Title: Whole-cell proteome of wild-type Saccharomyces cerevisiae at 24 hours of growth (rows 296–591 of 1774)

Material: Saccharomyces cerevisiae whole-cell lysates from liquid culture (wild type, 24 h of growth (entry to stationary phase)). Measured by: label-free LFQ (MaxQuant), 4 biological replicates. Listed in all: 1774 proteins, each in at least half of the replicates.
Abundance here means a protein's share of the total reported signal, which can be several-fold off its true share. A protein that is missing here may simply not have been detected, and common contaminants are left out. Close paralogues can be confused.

TKL2: 0.048%; RPL32: 0.048%; KAP123: 0.048%; HOM2: 0.048%; SES1: 0.047%; BFR1: 0.047%; YDR341C: 0.046%; AIM9: 0.046%; RPT2: 0.046%; YHR020W: 0.046%; CDC12: 0.045%; NOP56: 0.045%.
ILV6: 0.045%; PDB1: 0.045%; SAR1: 0.045%; GLN4: 0.045%; VAS1: 0.045%; BCY1: 0.044%; ERG6: 0.044%; RPC40: 0.044%; SER1: 0.043%; PEP4: 0.043%; SRV2: 0.043%; BNA6: 0.042%.
TUF1: 0.042%; TFS1: 0.042%; ADE2: 0.042%; HHT1: 0.042%; COP1: 0.042%; TCB3: 0.042%; DED81: 0.042%; SEC23: 0.042%; ACS2: 0.041%; TRR1: 0.041%; MRP8: 0.041%; ARG1: 0.041%.
ERG9: 0.04%; TY2B-DR2/TY2B-C/TY2B-OR1/…: 0.04%; YRA1: 0.04%; THR4: 0.04%; BIO3: 0.039%; EPS1: 0.039%, detected in 3 of 4; YJL055W: 0.039%; GLN1: 0.039%; TIF5: 0.039%; YMR226C: 0.038%; SEC31: 0.038%; TOM70: 0.038%.
RPS25A/RPS25B: 0.038%; ASN1: 0.038%; ARG4: 0.037%; SUI2: 0.037%; RPN1: 0.037%; PET10: 0.037%; TYS1: 0.037%; IDP1: 0.037%; GCD11: 0.036%; RLI1: 0.036%; HHF1: 0.036%; SEC27: 0.036%.
SEC21: 0.036%; KGD1: 0.036%; CPR6: 0.036%; MET5: 0.035%; SSO2: 0.035%; SEC18: 0.035%; HSP78: 0.035%; LAP3: 0.035%; YDJ1: 0.035%; ILS1: 0.035%; IRC24: 0.034%; ERG13: 0.034%.
PST2: 0.034%; NDI1: 0.034%; PRO3: 0.033%; TIF3: 0.033%; RPP2A: 0.033%; AIM45: 0.033%; DYS1: 0.033%; ARO2: 0.033%; GRX2: 0.032%; PRE5: 0.032%; APA1: 0.032%; COX2: 0.032%.
YHM2: 0.032%; HTS1: 0.031%; GUA1: 0.031%; YPL225W: 0.031%, detected in 2 of 4; AMS1: 0.031%; SSA4: 0.03%; SOL4: 0.03%; SLC1: 0.03%; EDE1: 0.03%; NCP1: 0.03%; PHO88: 0.03%; ETR1: 0.029%.
GPP2: 0.029%; HYP2: 0.029%; NCE102: 0.029%; HOM3: 0.029%; PRT1: 0.029%; LSB3: 0.028%, detected in 3 of 4; RPS23B/RPS23A: 0.028%; PYC1: 0.028%; VTC4: 0.027%; URA1: 0.027%; TCB1: 0.027%; FRS2: 0.027%.
CBF5: 0.027%; ARP3: 0.027%; YPR1: 0.026%; ERG1: 0.026%; CCT3: 0.026%; RPS27B/RPS27A: 0.026%; UGA2: 0.026%; KRS1: 0.026%; CCT2: 0.026%; RPL34A/RPL34B: 0.026%; MRPL1: 0.026%; GET3: 0.026%.
SCL1: 0.025%; HSP10: 0.025%; LYS9: 0.025%; RPL26B: 0.025%; ATP5: 0.025%; TRP2: 0.025%; WRS1: 0.025%; IMD3: 0.025%; DBP1: 0.025%; NUP2: 0.025%; RPB2: 0.024%; APT1: 0.024%, detected in 3 of 4.
UGA1: 0.024%; SEC63: 0.024%; GOR1: 0.024%; BAT2: 0.024%; RIM1: 0.024%, detected in 3 of 4; AIM17: 0.024%; TUM1: 0.023%; CCT7: 0.023%; SPT16: 0.023%; YCP4: 0.023%; COX5A: 0.023%, detected in 3 of 4; ADE12: 0.023%.
SRP1: 0.023%; RVB2: 0.023%; ARO7: 0.023%; ATP17: 0.022%; RRB1: 0.022%; HBT1: 0.022%; SSD1: 0.022%; THR1: 0.022%; RPT4: 0.022%; RPT5: 0.022%; RVB1: 0.022%; NPT1: 0.021%.
ARO4: 0.021%; BBC1: 0.021%; PRX1: 0.021%; EGD1: 0.021%; NOP58: 0.021%; THI20: 0.021%; NIF3: 0.021%; HIS1: 0.021%; PIC2: 0.021%; PEP1: 0.02%; RPS7A: 0.02%; PRS5: 0.02%.
URA7: 0.02%; CPS1: 0.02%; LYS1: 0.02%; GDI1: 0.02%; SDS22: 0.02%; BNA3: 0.02%; PST1: 0.02%, detected in 3 of 4; PUT2: 0.02%; SEC17: 0.02%; NCL1: 0.02%; VMA5: 0.02%; SSB1: 0.019%.
PNC1: 0.019%, detected in 3 of 4; MVD1: 0.019%; EMC5: 0.019%; SRO9: 0.019%; PRD1: 0.019%; SNZ1: 0.019%; GSH1: 0.019%; VTC2: 0.019%; RPG1: 0.019%; BUD7: 0.019%, detected in 3 of 4; ALD2: 0.019%; SEC26: 0.019%.
NAT1: 0.019%; SEC16: 0.019%; MSC1: 0.019%; ADE57: 0.019%; VTC3: 0.019%; MES1: 0.018%; ASN2: 0.018%; RPN12: 0.018%; ADE17: 0.018%; YGR130C: 0.018%; PCS60: 0.018%; SUP35: 0.018%.
COF1: 0.018%; TOH1: 0.018%, detected in 2 of 4; PHB2: 0.018%; OM45: 0.018%; ALO1: 0.018%; TIF35: 0.018%; RAS2: 0.017%; REE1: 0.017%, detected in 3 of 4; PLB1: 0.017%, detected in 3 of 4; HOG1: 0.017%; ERR2/ERR1/ERR3: 0.017%, detected in 3 of 4; PRE7: 0.017%.
RFC3: 0.017%; LSC2: 0.017%; RPA190: 0.017%; HEM14: 0.017%; CLU1: 0.017%; RLM1: 0.017%, detected in 3 of 4; HIS7: 0.017%; ZTA1: 0.017%; YOP1: 0.017%; CDC3: 0.017%; PIM1: 0.017%; EIS1: 0.017%.
YIP3: 0.017%; KTR1: 0.017%, detected in 3 of 4; SDH2: 0.017%; FUN12: 0.017%; FPR4: 0.016%, detected in 3 of 4; XRN1: 0.016%; TCP1: 0.016%; QRI1: 0.016%; MDY2: 0.016%; NIP1: 0.016%; RPN7: 0.016%; SPF1: 0.016%.
SAC1: 0.016%; FAA4: 0.016%; CCT5: 0.016%; MIS1: 0.016%; RPN9: 0.016%; GAD1: 0.016%; PHB1: 0.016%; DBP5: 0.016%; SNF7: 0.016%; APE3: 0.016%; ADH6: 0.016%, detected in 3 of 4; TUB1: 0.016%.
PSD1: 0.015%; OLE1: 0.015%, detected in 3 of 4; YML131W: 0.015%; SRP68: 0.015%; ZWF1: 0.015%; RPL5: 0.015%; MAP1: 0.015%; TPD3: 0.015%; EHD3: 0.015%; NAN1: 0.015%; PMI40: 0.015%; AHA1: 0.015%, detected in 3 of 4.
HEM2: 0.015%; STE23: 0.015%; CDC28: 0.015%; BIO2: 0.015%; STE20: 0.015%; SHE10: 0.015%; SBP1: 0.014%, detected in 3 of 4; GCV1: 0.014%; HMF1: 0.014%; ENT2: 0.014%; RPS31/UBI4: 0.014%; SEC14: 0.014%.
NQM1: 0.014%; SNU13: 0.014%; PSE1: 0.014%; GSF2: 0.014%; COQ9: 0.014%; SPN1: 0.014%; HEM15: 0.014%; SDH1: 0.014%; NDE1: 0.014%; NEW1: 0.014%; PDX1: 0.014%; PRE8: 0.014%.
STO1: 0.014%; URA10: 0.013%; NSP1: 0.013%; YOR289W: 0.013%; TMA64: 0.013%; HIS5: 0.013%; YGR127W: 0.013%; TRX3: 0.013%.